**Malonyl-CoA:isoflavone 7-O-glucoside-6''-O-malonyltransferase (GmIF7MaT) in Glycine max**

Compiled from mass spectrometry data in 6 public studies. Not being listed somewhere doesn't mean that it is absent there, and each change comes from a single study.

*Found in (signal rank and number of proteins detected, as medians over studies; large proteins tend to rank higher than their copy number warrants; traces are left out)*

• seed [#490 of 3500 (1 study)]
• root [#1300 of 5500 (1 study)]
• leaf [#1600 of 7200 (1 study)]
• miso (microbial community with Glycine max) [#710 of 1200 (1 study)]
• alternative protein food [#2000 of 4300 (1 study)]

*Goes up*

• low phosphate vs high phosphate, in first trifoliate leaves of soybean (Williams 82) seedlings grown hydroponically: 1.7× (n=3)